Metastasis-associated 1 family, member 2 (mta2) in Danio rerio [F1QLG2]

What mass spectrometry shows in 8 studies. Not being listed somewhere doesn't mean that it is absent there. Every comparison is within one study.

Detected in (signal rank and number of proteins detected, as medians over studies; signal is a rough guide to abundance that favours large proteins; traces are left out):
larva	#620 of 1300 (1 study)
ventricle	#1600 of 5000 (1 study)
embryo	#1300 of 2700 (2 studies, 760 to 1800)
endothelial cells	#1200 of 2000 (1 study)
atrium	#2100 of 5300 (1 study)
liver	#3000 of 5200 (1 study)
larval trunk	#3400 of 5700 (1 study)
PAC2 cells	#4400 of 6400 (1 study)